Proteome of skeletal muscle from mdxmTR dystrophic mice [1-274 of 548]

Skeletal muscle was taken from mdxmTR mice and analysed by label-free shotgun proteomics. The mdx mouse lacks dystrophin, the membrane-stabilising protein missing in Duchenne muscular dystrophy, and on its own shows a mild disease. Crossing it onto a background lacking the telomerase RNA component (mTR) shortens telomeres and limits muscle stem cell renewal, which gives a more severe, Duchenne-like disease.

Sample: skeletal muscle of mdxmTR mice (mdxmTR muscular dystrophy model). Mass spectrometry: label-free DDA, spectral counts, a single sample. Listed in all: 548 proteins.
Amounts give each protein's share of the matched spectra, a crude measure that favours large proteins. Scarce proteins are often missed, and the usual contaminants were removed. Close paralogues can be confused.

  Ckm – Creatine kinase M-type [P07310]: 40000 ppm
  Eno1 – Alpha-enolase [P17182]: 25000 ppm
  Alb – Albumin [P07724]: 24000 ppm
  Atp2a1 – Sarcoplasmic/endoplasmic reticulum calcium ATPase 1 [Q8R429]: 20000 ppm
  Pygm – Glycogen phosphorylase, muscle form [Q9WUB3]: 19000 ppm
  Gapdh – Glyceraldehyde-3-phosphate dehydrogenase [P16858]: 17000 ppm
  Pvalb – Parvalbumin alpha [P32848]: 17000 ppm
  Aldoa – Fructose-bisphosphate aldolase A [P05064]: 16000 ppm
  Myh4 – Myosin-4 [Q5SX39]: 14000 ppm
  Myom2 – Myomesin-2 [Q3UQS9]: 11000 ppm
  Pkm – Pyruvate kinase PKM [P52480]: 11000 ppm
  Hbb-bs – Beta-globin [A8DUK4]: 10000 ppm
  Tf – Serotransferrin [Q921I1]: 9800 ppm
  Aco2 – Aconitate hydratase, mitochondrial [Q99KI0]: 9400 ppm
  Pfkm – ATP-dependent 6-phosphofructokinase, muscle type [P47857]: 8700 ppm
  Acta1 – Actin, alpha skeletal muscle [P68134]: 8400 ppm
  Myom1 – Myomesin-1 [Q62234]: 8300 ppm
  Agl – Glycogen debranching enzyme [F8VPN4]: 8200 ppm
  Atp5f1b – ATP synthase F(1) complex catalytic subunit beta, mitochondrial [P56480]: 7600 ppm
  Ca3 – Carbonic anhydrase 3 [P16015]: 7500 ppm
  Ldha – L-lactate dehydrogenase A chain [P06151]: 6900 ppm
  Atp5f1a – ATP synthase F(1) complex subunit alpha, mitochondrial [Q03265]: 6800 ppm
  Pgk1 – Phosphoglycerate kinase 1 [P09411]: 6500 ppm
  Pgm1 – Phosphoglucomutase-1 [Q9D0F9]: 6400 ppm
  Ogdh – 2-oxoglutarate dehydrogenase complex component E1 [Q60597]: 6300 ppm
  Pgam2 – Phosphoglycerate mutase 2 [O70250]: 6200 ppm
  Pzp – Pregnancy zone protein [Q61838]: 6100 ppm
  Anxa6 – Annexin A6 [P14824]: 6100 ppm
  Ttn – Titin [A2ASS6]: 5800 ppm
  Plec – Plectin [Q9QXS1]: 5700 ppm
  Flnc – Filamin-C [Q8VHX6]: 5600 ppm
  Mybpc2 – Myosin-binding protein C, fast-type [Q5XKE0]: 5400 ppm
  Mdh2 – Malate dehydrogenase, mitochondrial [P08249]: 5400 ppm
  Ckmt2 – Creatine kinase S-type, mitochondrial [Q6P8J7]: 5200 ppm
  Gpi – Glucose-6-phosphate isomerase [P06745]: 5100 ppm
  Casq1 – Calsequestrin-1 [O09165]: 5100 ppm
  Eno3 – Beta-enolase [P21550]: 5000 ppm
  Hba-a1 – Alpha globin 1 [Q91VB8]: 4900 ppm
  Hspa8 – Heat shock cognate 71 kDa protein [P63017]: 4900 ppm
  Vcp – Transitional endoplasmic reticulum ATPase [Q01853]: 4900 ppm
  Tpi1 – Triosephosphate isomerase [P17751]: 4800 ppm
  Eef2 – Elongation factor 2 [P58252]: 4600 ppm
  Myl11 – Myosin regulatory light chain 11 [P97457]: 4600 ppm
  Hpx – Hemopexin [Q91X72]: 4500 ppm
  Tpm1 – Tropomyosin alpha-1 chain [P58771]: 4500 ppm
  Mybpc1 – Myosin-binding protein C, slow-type [A0A571BEN1]: 4500 ppm
  C3 – Complement C3 [P01027]: 4500 ppm
  Srl – Sarcalumenin [Q7TQ48]: 4500 ppm
  Hsp90ab1 – Heat shock protein HSP 90-beta [P11499]: 4400 ppm
  Slc25a4 – ADP/ATP translocase 1 [P48962]: 4400 ppm
  Ryr1 – Ryanodine receptor 1 [E9PZQ0]: 4300 ppm
  Got1 – Aspartate aminotransferase, cytoplasmic [P05201]: 4300 ppm
  Mb – Myoglobin [P04247]: 4200 ppm
  Got2 – Aspartate aminotransferase, mitochondrial [P05202]: 4200 ppm
  Gpd1 – Glycerol-3-phosphate dehydrogenase [NAD(+)], cytoplasmic [P13707]: 4000 ppm
  Ak1 – Adenylate kinase isoenzyme 1 [Q9R0Y5]: 3900 ppm
  Mdh1 – Malate dehydrogenase, cytoplasmic [P14152]: 3700 ppm
  Adss1 – Adenylosuccinate synthetase isozyme 1 [P28650]: 3700 ppm
  Hadha – Trifunctional enzyme subunit alpha, mitochondrial [Q8BMS1]: 3600 ppm
  Ampd1 – AMP deaminase 1 [Q3V1D3]: 3600 ppm
  Idh2 – Isocitrate dehydrogenase [NADP], mitochondrial [P54071]: 3400 ppm
  Ahnak – AHNAK nucleoprotein [E9Q616]: 3400 ppm
  Des – Desmin [P31001]: 3300 ppm
  Fhl1 – Four and a half LIM domains protein 1 [P97447]: 3300 ppm
  Myh1 – Myosin-1 [Q5SX40]: 3300 ppm
  Serpina3k – Serine protease inhibitor A3K [P07759]: 3300 ppm
  Atp1a2 – Sodium/potassium-transporting ATPase subunit alpha-2 [Q6PIE5]: 3300 ppm
  Vim – Vimentin [P20152]: 3200 ppm
  Myl1 – Myosin light chain 1/3, skeletal muscle isoform [P05977]: 3200 ppm
  Acadl – Long-chain specific acyl-CoA dehydrogenase, mitochondrial [P51174]: 3200 ppm
  Ndufs1 – NADH-ubiquinone oxidoreductase 75 kDa subunit, mitochondrial [Q91VD9]: 3100 ppm
  Serpina1b – Alpha-1-antitrypsin 1-2 [P22599]: 3100 ppm
  Serpinb6 – Serpin B6 [Q60854]: 3100 ppm
  P4hb – Protein disulfide-isomerase [P09103]: 3100 ppm
  Uba1 – Ubiquitin-like modifier-activating enzyme 1 [Q02053]: 3000 ppm
  Slc25a12 – Electrogenic aspartate/glutamate antiporter SLC25A12, mitochondrial [Q8BH59]: 3000 ppm
  Mug1 – Murinoglobulin-1 [P28665]: 3000 ppm
  Tubb4b – Tubulin beta-4B chain [P68372]: 2900 ppm
  Akr1b1 – Aldo-keto reductase family 1 member B1 [P45376]: 2900 ppm
  Vdac1 – Non-selective voltage-gated ion channel VDAC1 [Q60932]: 2700 ppm
  Hk2 – Hexokinase-2 [O08528]: 2700 ppm
  Fh – Fumarate hydratase, mitochondrial [P97807]: 2700 ppm
  Cs – Citrate synthase, mitochondrial [Q9CZU6]: 2600 ppm
  Gys1 – Glycogen [starch] synthase, muscle [Q9Z1E4]: 2600 ppm
  Acadvl – Very long-chain specific acyl-CoA dehydrogenase, mitochondrial [P50544]: 2600 ppm
  Uqcrc1 – Cytochrome b-c1 complex subunit 1, mitochondrial [Q9CZ13]: 2600 ppm
  Dlat – Dihydrolipoyllysine-residue acetyltransferase component of pyruvate dehydrogenase complex, mitochondrial [Q8BMF4]: 2600 ppm
  Sdha – Succinate dehydrogenase [ubiquinone] flavoprotein subunit, mitochondrial [Q8K2B3]: 2500 ppm
  Ugp2 – UTP--glucose-1-phosphate uridylyltransferase [Q91ZJ5]: 2500 ppm
  Cryab – Alpha-crystallin B chain [P23927]: 2500 ppm
  Acaa2 – 3-ketoacyl-CoA thiolase, mitochondrial [Q8BWT1]: 2500 ppm
  Ldb3 – LIM domain-binding protein 3 [Q9JKS4]: 2500 ppm
  Eef1a2 – Elongation factor 1-alpha 2 [P62631]: 2500 ppm
  Tuba4a – Tubulin alpha-4A chain [P68368]: 2400 ppm
  Hspa5 – Endoplasmic reticulum chaperone BiP [P20029]: 2400 ppm
  Ywhae – 14-3-3 protein epsilon [P62259]: 2400 ppm
  Anxa5 – Annexin A5 [P48036]: 2400 ppm
  Pdha1 – Pyruvate dehydrogenase E1 component subunit alpha, somatic form, mitochondrial [P35486]: 2400 ppm
  Tnnc2 – Troponin C, skeletal muscle [P20801]: 2300 ppm
  Anxa2 – Annexin A2 [P07356]: 2300 ppm
  Pdhb – Pyruvate dehydrogenase E1 component subunit beta, mitochondrial [Q9D051]: 2300 ppm
  Trim72 – Tripartite motif-containing protein 72 [Q1XH17]: 2300 ppm
  Nme2 – Nucleoside diphosphate kinase B [Q01768]: 2300 ppm
  Aldh2 – Aldehyde dehydrogenase, mitochondrial [P47738]: 2100 ppm
  Dld – Dihydrolipoyl dehydrogenase, mitochondrial [O08749]: 2100 ppm
  Ldhb – L-lactate dehydrogenase B chain [P16125]: 2100 ppm
  Rnh1 – Ribonuclease inhibitor [Q91VI7]: 2100 ppm
  Idh3a – Isocitrate dehydrogenase [NAD] subunit alpha, mitochondrial [Q9D6R2]: 2100 ppm
  Uqcrc2 – Cytochrome b-c1 complex subunit 2, mitochondrial [Q9DB77]: 2100 ppm
  Hspd1 – 60 kDa heat shock protein, mitochondrial [P63038]: 2100 ppm
  Sucla2 – Succinate--CoA ligase [ADP-forming] subunit beta, mitochondrial [Q9Z2I9]: 2000 ppm
  Gstm1 – Glutathione S-transferase Mu 1 [P10649]: 1900 ppm
  Hspa9 – Stress-70 protein, mitochondrial [P38647]: 1900 ppm
  Nipsnap2 – Protein NipSnap homolog 2 [O55126]: 1900 ppm
  Apoa1 – Apolipoprotein A-I [Q00623]: 1900 ppm
  Rdx – Radixin [P26043]: 1900 ppm
  Phka1 – Phosphorylase b kinase regulatory subunit alpha, skeletal muscle isoform [P18826]: 1900 ppm
  Thbs4 – Thrombospondin-4 [Q9Z1T2]: 1900 ppm
  Pebp1 – Phosphatidylethanolamine-binding protein 1 [P70296]: 1900 ppm
  Bin1 – Myc box-dependent-interacting protein 1 [O08539]: 1900 ppm
  Tnnt3 – Troponin T, fast skeletal muscle [Q9QZ47]: 1900 ppm
  Acadm – Medium-chain specific acyl-CoA dehydrogenase, mitochondrial [P45952]: 1900 ppm
  Tufm – Elongation factor Tu, mitochondrial [Q8BFR5]: 1900 ppm
  Serpina1e – Alpha-1-antitrypsin 1-5 [Q00898]: 1800 ppm
  Tnni2 – Troponin I, fast skeletal muscle [P13412]: 1800 ppm
  Pdia3 – Protein disulfide-isomerase A3 [P27773]: 1800 ppm
  Hspb1 – Heat shock protein beta-1 [P14602]: 1800 ppm
  Ces1c – Carboxylesterase 1C [P23953]: 1800 ppm
  Etfb – Electron transfer flavoprotein subunit beta [Q9DCW4]: 1800 ppm
  Ndrg2 – Protein NDRG2 [Q9QYG0]: 1800 ppm
  Npepps – Puromycin-sensitive aminopeptidase [Q11011]: 1800 ppm
  Cltc – Clathrin heavy chain 1 [Q68FD5]: 1800 ppm
  Hadh – Hydroxyacyl-coenzyme A dehydrogenase, mitochondrial [Q61425]: 1800 ppm
  Ca2 – Carbonic anhydrase 2 [P00920]: 1700 ppm
  Etfa – Electron transfer flavoprotein subunit alpha, mitochondrial [Q99LC5]: 1700 ppm
  Fabp4 – Fatty acid-binding protein, adipocyte [P04117]: 1700 ppm
  Oxct1 – Succinyl-CoA:3-ketoacid coenzyme A transferase 1, mitochondrial [Q9D0K2]: 1700 ppm
  Naca – Nascent polypeptide-associated complex subunit alpha, muscle-specific form [P70670]: 1700 ppm
  Hspb6 – Heat shock protein beta-6 [Q5EBG6]: 1700 ppm
  Acads – Short-chain specific acyl-CoA dehydrogenase, mitochondrial [Q07417]: 1700 ppm
  Atp5pd – ATP synthase peripheral stalk subunit d, mitochondrial [Q9DCX2]: 1700 ppm
  Pfn1 – Profilin-1 [P62962]: 1500 ppm
  Calm1 – Calmodulin-1 [P0DP26]: 1500 ppm
  Neb – Nebulin [A0A571BF58]: 1500 ppm
  Cavin1 – Caveolae-associated protein 1 [O54724]: 1500 ppm
  Glud1 – Glutamate dehydrogenase 1, mitochondrial [P26443]: 1500 ppm
  Calr – Calreticulin [P14211]: 1500 ppm
  Tpm2 – Tropomyosin beta chain [P58774]: 1500 ppm
  Lgals1 – Galectin-1 [P16045]: 1500 ppm
  Ndufa9 – NADH dehydrogenase [ubiquinone] 1 alpha subcomplex subunit 9, mitochondrial [Q9DC69]: 1500 ppm
  Cfl2 – Cofilin-2 [P45591]: 1400 ppm
  Lum – Lumican [P51885]: 1400 ppm
  Prdx2 – Peroxiredoxin-2 [Q61171]: 1400 ppm
  Idh3b – Isocitrate dehydrogenase [Q91VA7]: 1400 ppm
  Park7 – Parkinson disease protein 7 homolog [Q99LX0]: 1400 ppm
  Cfl1 – Cofilin-1 [P18760]: 1400 ppm
  Acat1 – Acetyl-CoA acetyltransferase, mitochondrial [Q8QZT1]: 1400 ppm
  Cpt1b – Carnitine O-palmitoyltransferase 1, muscle isoform [Q924X2]: 1400 ppm
  Prdx1 – Peroxiredoxin-1 [P35700]: 1400 ppm
  F2 – Prothrombin [P19221]: 1400 ppm
  Ctsd – Cathepsin D [P18242]: 1400 ppm
  Acsl1 – Long-chain-fatty-acid--CoA ligase 1 [P41216]: 1400 ppm
  Lmcd1 – LIM and cysteine-rich domains protein 1 [Q8VEE1]: 1300 ppm
  Gdi2 – Rab GDP dissociation inhibitor beta [Q61598]: 1300 ppm
  Hspa4 – Heat shock 70 kDa protein 4 [Q61316]: 1300 ppm
  Ywhaz – 14-3-3 protein zeta/delta [P63101]: 1300 ppm
  Adsl – Adenylosuccinate lyase [P54822]: 1300 ppm
  Ahcy – Adenosylhomocysteinase [P50247]: 1300 ppm
  Dpysl2 – Dihydropyrimidinase-related protein 2 [O08553]: 1300 ppm
  Decr1 – 2,4-dienoyl-CoA reductase [(3E)-enoyl-CoA-producing], mitochondrial [Q9CQ62]: 1300 ppm
  Serpinb1a – Leukocyte elastase inhibitor A [Q9D154]: 1300 ppm
  Psap – Prosaposin [Q61207]: 1300 ppm
  Vdac2 – Non-selective voltage-gated ion channel VDAC2 [Q60930]: 1300 ppm
  Ahsg – Alpha-2-HS-glycoprotein [P29699]: 1300 ppm
  Prdx3 – Thioredoxin-dependent peroxide reductase, mitochondrial [P20108]: 1300 ppm
  Ndufa10 – NADH dehydrogenase [ubiquinone] 1 alpha subcomplex subunit 10, mitochondrial [Q99LC3]: 1200 ppm
  Ywhag – 14-3-3 protein gamma [P61982]: 1200 ppm
  Cox4i1 – Cytochrome c oxidase subunit 4 isoform 1, mitochondrial [P19783]: 1200 ppm
  Ppia – Peptidyl-prolyl cis-trans isomerase A [P17742]: 1200 ppm
  Fabp3 – Fatty acid-binding protein, heart [P11404]: 1200 ppm
  Atic – Bifunctional purine biosynthesis protein ATIC [Q9CWJ9]: 1200 ppm
  Calu – Calumenin [O35887]: 1200 ppm
  Ppp2r1a – Serine/threonine-protein phosphatase 2A 65 kDa regulatory subunit A alpha isoform [Q76MZ3]: 1200 ppm
  Gc – Vitamin D-binding protein [P21614]: 1200 ppm
  Wdr1 – WD repeat-containing protein 1 [O88342]: 1200 ppm
  Pdpr – Pyruvate dehydrogenase phosphatase regulatory subunit, mitochondrial [Q7TSQ8]: 1200 ppm
  Ndufs2 – NADH dehydrogenase [ubiquinone] iron-sulfur protein 2, mitochondrial [Q91WD5]: 1200 ppm
  Coq9 – Ubiquinone biosynthesis protein COQ9, mitochondrial [Q8K1Z0]: 1200 ppm
  Eprs1 – Bifunctional glutamate/proline--tRNA ligase [Q8CGC7]: 1200 ppm
  Cp – Ceruloplasmin [Q61147]: 1200 ppm
  Padi2 – Protein-arginine deiminase type-2 [Q08642]: 1200 ppm
  Idh3g – Isocitrate dehydrogenase [NAD] subunit gamma 1, mitochondrial [P70404]: 1200 ppm
  Eci1 – Enoyl-CoA delta isomerase 1, mitochondrial [P42125]: 1200 ppm
  Ndufv1 – NADH dehydrogenase [ubiquinone] flavoprotein 1, mitochondrial [Q91YT0]: 1200 ppm
  Gstp1 – Glutathione S-transferase P 1 [P19157]: 1100 ppm
  Esd – S-formylglutathione hydrolase [Q9R0P3]: 1100 ppm
  Phkb – Phosphorylase b kinase regulatory subunit beta [Q7TSH2]: 1100 ppm
  Aldh4a1 – Delta-1-pyrroline-5-carboxylate dehydrogenase, mitochondrial [Q8CHT0]: 1100 ppm
  Hp – Haptoglobin [Q61646]: 1100 ppm
  Rps27a – Ubiquitin-ribosomal protein eS31 fusion protein [P62983]: 1100 ppm
  Prdx5 – Peroxiredoxin-5, mitochondrial [P99029]: 1100 ppm
  Actb – Actin, cytoplasmic 1 [P60710]: 1100 ppm
  Ppp1cb – Serine/threonine-protein phosphatase PP1-beta catalytic subunit [P62141]: 1100 ppm
  Cycs – Cytochrome c, somatic [P62897]: 1100 ppm
  Vcl – Vinculin [Q64727]: 1100 ppm
  Aldh6a1 – Methylmalonate-semialdehyde/malonate-semialdehyde dehydrogenase [acylating], mitochondrial [Q9EQ20]: 1100 ppm
  Smyd1 – Histone-lysine N-methyltransferase Smyd1 [P97443]: 1100 ppm
  Fga – Fibrinogen alpha chain [E9PV24]: 1100 ppm
  Ppa1 – Inorganic pyrophosphatase [Q9D819]: 1100 ppm
  Gmpr – GMP reductase 1 [Q9DCZ1]: 1100 ppm
  Ivd – Isovaleryl-CoA dehydrogenase, mitochondrial [Q9JHI5]: 1100 ppm
  Prep – Prolyl endopeptidase [Q9QUR6]: 1100 ppm
  Rps3 – Small ribosomal subunit protein uS3 [P62908]: 1100 ppm
  Plg – Plasminogen [P20918]: 1100 ppm
  Tkt – Transketolase [P40142]: 1100 ppm
  Anxa1 – Annexin A1 [P10107]: 1100 ppm
  Hnrnpa2b1 – Heterogeneous nuclear ribonucleoproteins A2/B1 [O88569]: 1100 ppm
  Fgg – Fibrinogen gamma chain [Q8VCM7]: 1100 ppm
  Slc25a3 – Solute carrier family 25 member 3 [Q8VEM8]: 1100 ppm
  Fgb – Fibrinogen beta chain [Q8K0E8]: 1100 ppm
  Gstm2 – Glutathione S-transferase Mu 2 [P15626]: 1100 ppm
  Myh2 – Myosin-2 [G3UW82]: 1100 ppm
  Anxa4 – Annexin A4 [P97429]: 1100 ppm
  Akr1b10 – aldose reductase [Q8BIV6]: 1100 ppm
  Prdx6 – Peroxiredoxin-6 [O08709]: 1100 ppm
  Hadhb – Trifunctional enzyme subunit beta, mitochondrial [Q99JY0]: 1100 ppm
  Gatd3 – Glutamine amidotransferase-like class 1 domain-containing protein 3, mitochondrial [Q9D172]: 950 ppm
  Cyc1 – Cytochrome c1, heme protein, mitochondrial [Q9D0M3]: 950 ppm
  Sdhb – Succinate dehydrogenase [ubiquinone] iron-sulfur subunit, mitochondrial [Q9CQA3]: 950 ppm
  Ndufs3 – NADH dehydrogenase [ubiquinone] iron-sulfur protein 3, mitochondrial [Q9DCT2]: 950 ppm
  Dlst – Dihydrolipoyllysine-residue succinyltransferase component of 2-oxoglutarate dehydrogenase complex, mitochondrial [Q9D2G2]: 950 ppm
  Suclg1 – Succinate--CoA ligase [ADP/GDP-forming] subunit alpha, mitochondrial [Q9WUM5]: 950 ppm
  Sh3bgr – SH3 domain-binding glutamic acid-rich protein [Q9WUZ7]: 950 ppm
  Sod1 – Superoxide dismutase [Cu-Zn] [P08228]: 950 ppm
  Serpina1a – Alpha-1-antitrypsin 1-1 [P07758]: 950 ppm
  Mylk2 – Myosin light chain kinase 2, skeletal/cardiac muscle [Q8VCR8]: 950 ppm
  Anxa11 – Annexin A11 [P97384]: 950 ppm
  Eif5a – Eukaryotic translation initiation factor 5A-1 [P63242]: 950 ppm
  Ide – Insulin-degrading enzyme [Q9JHR7]: 950 ppm
  Cavin4 – Caveolae-associated protein 4 [A2AMM0]: 950 ppm
  Msn – Moesin [P26041]: 950 ppm
  Gyg1 – Glycogenin-1 [Q9R062]: 950 ppm
  Klhl41 – Kelch-like protein 41 [A2AUC9]: 950 ppm
  Lrpprc – Leucine-rich PPR motif-containing protein, mitochondrial [Q6PB66]: 950 ppm
  Capn1 – Calpain-1 catalytic subunit [O35350]: 950 ppm
  Lta4h – Leukotriene A-4 hydrolase [P24527]: 950 ppm
  Crat – Carnitine O-acetyltransferase [P47934]: 950 ppm
  Usp5 – Ubiquitin carboxyl-terminal hydrolase 5 [P56399]: 950 ppm
  Dars1 – Aspartate--tRNA ligase, cytoplasmic [Q922B2]: 950 ppm
  Gpd2 – Glycerol-3-phosphate dehydrogenase, mitochondrial [Q64521]: 950 ppm
  Ppp1r3a – Protein phosphatase 1 regulatory subunit 3A [Q99MR9]: 950 ppm
  Slc25a11 – Mitochondrial 2-oxoglutarate/malate carrier protein [Q9CR62]: 950 ppm
  Ctsb – Cathepsin B [P10605]: 950 ppm
  Cox5a – Cytochrome c oxidase subunit 5A, mitochondrial [P12787]: 830 ppm
  Sod2 – Superoxide dismutase [Mn], mitochondrial [P09671]: 830 ppm
  Uqcrfs1 – Cytochrome b-c1 complex subunit Rieske, mitochondrial [Q9CR68]: 830 ppm
  Apobec2 – C->U-editing enzyme APOBEC-2 [Q9WV35]: 830 ppm
  Hnrnpa3 – Heterogeneous nuclear ribonucleoprotein A3 [Q8BG05]: 830 ppm
  Uqcrb – Cytochrome b-c1 complex subunit 7 [Q9D855]: 830 ppm
  Kng1 – Kininogen-1 [O08677]: 830 ppm
  Arhgdia – Rho GDP-dissociation inhibitor 1 [Q99PT1]: 830 ppm
  Idh1 – Isocitrate dehydrogenase [NADP] cytoplasmic [O88844]: 830 ppm
  Ppp2ca – Serine/threonine-protein phosphatase 2A catalytic subunit alpha isoform [P63330]: 830 ppm
  Gstm5 – Glutathione S-transferase Mu 5 [P48774]: 830 ppm
  Hsp90b1 – Endoplasmin [P08113]: 830 ppm
  Serpina1d – Alpha-1-antitrypsin 1-4 [Q00897]: 830 ppm
  Obscn – Obscurin [A2AAJ9]: 830 ppm
  Cacna2d1 – Voltage-dependent calcium channel subunit alpha-2/delta-1 [O08532]: 830 ppm
  Actn3 – Alpha-actinin-3 [O88990]: 830 ppm
  Hnrnpk – Heterogeneous nuclear ribonucleoprotein K [P61979]: 830 ppm
  Cct4 – T-complex protein 1 subunit delta [P80315]: 830 ppm
  Pdhx – Pyruvate dehydrogenase protein X component, mitochondrial [Q8BKZ9]: 830 ppm
  Etfdh – Electron transfer flavoprotein-ubiquinone oxidoreductase, mitochondrial [Q921G7]: 830 ppm
  Nampt – Nicotinamide phosphoribosyltransferase [Q99KQ4]: 830 ppm

Creatine kinase M, the SERCA1 calcium pump, glycogen phosphorylase, parvalbumin and the fast myosin heavy chain Myh4 rank near the top, alongside many glycolytic enzymes, which fits a fast, glycolytic muscle. Albumin, haemoglobin, serotransferrin, hemopexin, pregnancy zone protein and complement C3 are also prominent; these come from blood and plasma in the tissue, and may be more abundant in dystrophic muscle with leaky fibre membranes and inflammation.